# alaS – Alanine--tRNA ligase, Mycobacterium tuberculosis [P9WFW7]

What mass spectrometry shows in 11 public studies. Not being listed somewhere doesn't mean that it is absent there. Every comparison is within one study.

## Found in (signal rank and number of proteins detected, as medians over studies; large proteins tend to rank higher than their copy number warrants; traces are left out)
cultured cells [rank 370 of 2000 (11 studies, middle half 160 to 470)]

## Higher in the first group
zinc-limited vs zinc-replete medium — Mycobacterium tuberculosis H37Rv cultures in Sauton's medium — 2.1× (n=3)

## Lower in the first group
clinical isolate (SW series) vs H37Rv — Mycobacterium tuberculosis cultures — 3.3× (n=2)